# abcb8 – Mitochondrial potassium channel ATP-binding subunit, Danio rerio

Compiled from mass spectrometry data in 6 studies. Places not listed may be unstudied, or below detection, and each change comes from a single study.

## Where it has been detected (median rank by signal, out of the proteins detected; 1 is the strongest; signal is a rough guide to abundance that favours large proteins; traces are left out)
• brain: no. 310 of 800 (1 study)
• ventricle: no. 1500 of 5000 (1 study)
• sperm: no. 1500 of 4700 (1 study)
• retina: no. 840 of 1300 (1 study)
• atrium: no. 2100 of 5300 (1 study)
• liver: no. 2900 of 5200 (1 study)
• larva: no. 3400 of 6000 (1 study)